== Arabidopsis thaliana TCP8 (Transcription factor TCP8) ==

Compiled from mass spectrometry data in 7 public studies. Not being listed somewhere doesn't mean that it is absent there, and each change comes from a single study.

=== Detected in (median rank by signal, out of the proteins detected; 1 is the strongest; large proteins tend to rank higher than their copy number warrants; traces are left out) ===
* whole plant; no. 2900 of 10000 (1 study)
* seedling; no. 3200 of 5900 (2 studies, 3000 to 3400)

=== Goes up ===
* nitrogen starvation vs control with nitrogen [Arabidopsis thaliana Col-0 plants]: 3.1x (n=4)
* nitrogen starvation vs control with nitrogen, in atg5 knockout [Arabidopsis thaliana plants]: 2.4x (n=4)

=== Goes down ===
* 96 h white light vs 0 h (etiolated) [whole seedlings of Arabidopsis thaliana Col-0 grown 3 days in the dark]: 1.8x (n=3)

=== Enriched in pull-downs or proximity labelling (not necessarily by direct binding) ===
* ACINUS-TurboID vs TurboID-YFP control [streptavidin pull-downs from 10-day-old Arabidopsis thaliana seedlings]: quantified only in ACINUS-TurboID (n=3)
* PININ-TurboID vs TurboID-YFP control [streptavidin pull-downs from 10-day-old Arabidopsis thaliana seedlings]: quantified only in PININ-TurboID (n=3)
* RGA-TurboID pull-down vs GFP-TurboID control [streptavidin pull-downs from Arabidopsis thaliana seedlings expressing RGA-TurboID vs streptavidin pull-downs from Arabidopsis thaliana seedlings expressing GFP-TurboID]: 2.3x (n=3)
* CHR4 pull-down vs YFP alone [GFP-trap pull-downs from nuclei of Arabidopsis thaliana shoot tissue]: quantified only in CHR4 bait (n=3)